Lipoyl synthase, mitochondrial (LDBPK_190350) in Leishmania donovani

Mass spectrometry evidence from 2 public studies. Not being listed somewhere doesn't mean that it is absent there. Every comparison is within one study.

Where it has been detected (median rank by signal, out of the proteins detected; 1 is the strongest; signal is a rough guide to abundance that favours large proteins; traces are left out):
- axenic amastigotes — #1500 of 2500 (1 study)
- cultured cells — #2800 of 5800 (2 studies, 2400 to 3200)

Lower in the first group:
- 48 h putrescine starvation vs putrescine-supplemented 0 h — Leishmania donovani ornithine decarboxylase deletion (del-odc) promastigotes — 1.7-fold (n=3)